**LIPG – Lipase G endothelial type, Bos taurus**

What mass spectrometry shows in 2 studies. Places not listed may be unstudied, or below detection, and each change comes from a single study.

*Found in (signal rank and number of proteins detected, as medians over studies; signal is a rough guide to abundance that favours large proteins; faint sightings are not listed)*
- cottage cheese (microbial community with Bos taurus)  #150 of 700 (1 study)
- milk  #100 of 280 (2 studies, 100 to 110)
- kefir (microbial community with Bos taurus)  #150 of 390 (1 study)
- Brie cheese (microbial community with Bos taurus)  #290 of 1400 (1 study)
- yogurt (microbial community with Bos taurus)  #230 of 580 (1 study)
- sour cream (microbial community with Bos taurus)  #210 of 400 (1 study)

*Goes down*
- skimmed milk of mid-lactation Holstein cows; 5 days of high-intensity feed restriction vs before restriction: 3.7-fold (n=8)